Lipids and anionic metabolites in wild-type mouse hindbrain at postnatal day 15 (negative-mode LC-MS)

Whole hindbrains from 15-day-old wild-type C57BL/6N mice were homogenized and analysed in negative ion mode, which favours free fatty acids, lysophospholipids and other acidic metabolites. These mice are the controls for the twitcher model of Krabbe disease.

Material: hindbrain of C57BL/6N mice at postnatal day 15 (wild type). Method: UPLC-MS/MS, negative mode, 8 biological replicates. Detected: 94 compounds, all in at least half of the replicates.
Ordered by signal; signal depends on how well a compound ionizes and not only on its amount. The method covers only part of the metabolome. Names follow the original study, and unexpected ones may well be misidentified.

* Stearic acid
* Arachidonic acid
* Palmitic acid
* DHA
* FA 22:4
* Inosine
* N-Acetylaspartic acid
* LPS 18:0 (tentative)
* Linoleic acid
* Palmitoleic acid
* LPI 18:0
* FA 20:3
* LPE 22:6 (tentative)
* FA 20:1
* Myristic acid
* LPE 16:0
* LPE 18:1
* FA 20:2
* FA 22:5
* LPI 16:0 (tentative)
* LPE 20:4 (tentative)
* Uridine
* Hypoxanthine
* LPE P-16:0 (tentative)
* FA 17:0
* LPE 18:1 (tentative)
* LPE P-18:0 (tentative)
* FA 20:0
* LPI 18:1 (tentative)
* Pentadecanoic acid
* Pyroglutamic acid
* LPI 20:4 (tentative)
* LPS 18:1
* FA 17:1
* Mead acid
* LPE P-18:1 (tentative)
* 15-HETE
* FA 22:1
* Homocarnosine
* LPG 18:1 (tentative)
* MG 18:1
* FA 18:3
* EPA
* Dihydroxyacetone phosphate
* 12-HETE
* LPG 16:0 (tentative)
* Histidine
* LPC 22:6 (tentative)
* Carnosine
* 5-HETE
* LPE 16:1 (tentative)
* Oleoyl ethanolamide
* 15-Methylpalmitic acid or 2-Methylpalmitic acid
* LPS 16:0 (tentative)
* FA 22:2
* MG 20:4
* LPE 20:1 (tentative)
* 2-Hydroxystearic acid
* MG 22:6
* Palmitoyl ethanolamide
* Nonadecanoic acid
* LPI 18:0 (tentative)
* 2-Hydroxypalmitic acid
* Pseudouridine
* LPS 18:1 (tentative)
* UDP-glucuronic acid
* FA 19:1
* FAD
* Taurocholic acid
* MG 18:2
* N-Acetylmethionine
* S-Adenosylhomocysteine
* Maltotetraose
* Nonanoic acid
* Anserine
* Prostaglandin E2
* FA 14:1
* 3-(4-Hydroxyphenyl)lactic acid
* Succinic acid
* N-Acetylalanine
* FA 6:0
* GDP-fucose
* Dephospho-CoA
* ATP
* Hexose bisphosphate
* FMN
* cis-Aconitic acid
* N-Acetylthreonine
* MG 14:0
* CoA
* Indoxyl sulfate
* Tauromuricholic acid
* Adenylosuccinic acid
* ADP

Free stearic, arachidonic and palmitic acids and DHA lead the list, matching the fatty acids that dominate brain phospholipids. Free fatty acids are released rapidly by phospholipases after death, so their levels depend partly on how quickly tissue was frozen. N-acetylaspartate, a neuronal marker, is also prominent, and low signals from bile acids and indoxyl sulfate likely come from blood in the tissue.